**Neutrophil cytosol from G-CSF-treated versus healthy human donors**

Haemopoietic stem cell donors receive granulocyte colony-stimulating factor (G-CSF), a cytokine that mobilises and activates neutrophils and is normally produced during inflammation. Cytosolic fractions of blood neutrophils from such donors were compared with those from healthy untreated donors by label-free proteomics. The study focused on cytosolic PCNA, a scaffold protein linked to neutrophil survival and glycolysis.

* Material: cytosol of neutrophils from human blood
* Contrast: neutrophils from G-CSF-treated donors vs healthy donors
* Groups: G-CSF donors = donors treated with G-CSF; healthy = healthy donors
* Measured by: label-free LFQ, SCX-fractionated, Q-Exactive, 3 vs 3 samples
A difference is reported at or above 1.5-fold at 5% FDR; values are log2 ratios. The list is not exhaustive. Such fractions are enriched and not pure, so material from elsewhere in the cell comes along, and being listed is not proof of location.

Of 1354 proteins tested, 15 were higher and 3 lower in “G-CSF donors” than in “healthy”.

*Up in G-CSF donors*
gene,description,log2 fold change
FTH1,Ferritin heavy chain,+5.6
HSPA9,"Stress-70 protein, mitochondrial",+3.8
IDE,Insulin-degrading enzyme,+3.6
FASN,Fatty acid synthase,+3.3
HSPH1,Heat shock protein 105 kDa,+3.2
NRDC,Nardilysin,+2.9
GMPS,GMP synthase [glutamine-hydrolyzing],+2.2
LGALS1,Galectin-1,+1.9
FKBP5,Peptidyl-prolyl cis-trans isomerase FKBP5,+1.9
PSME3,Proteasome activator complex subunit 3,+1.9
PCNA,Proliferating cell nuclear antigen,+1.9
NAMPT,Nicotinamide phosphoribosyltransferase,+1.6
NUDC,Nuclear migration protein nudC,+1.5
SND1,Staphylococcal nuclease domain-containing protein 1,+1.4
EIF4A1,Eukaryotic initiation factor 4A-I,+1.1

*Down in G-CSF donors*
gene,description,log2 fold change
STAT3,Signal transducer and activator of transcription 3,-2.8
CHIT1,Chitotriosidase-1,-2.6
LTA4H,Leukotriene A-4 hydrolase,-0.9

Ferritin heavy chain, chaperones (HSPA9, HSPH1), fatty acid synthase and PCNA are higher in neutrophils from G-CSF-treated donors. This may partly reflect the younger, less mature neutrophils that G-CSF releases from the bone marrow. STAT3, chitotriosidase and leukotriene A-4 hydrolase are lower.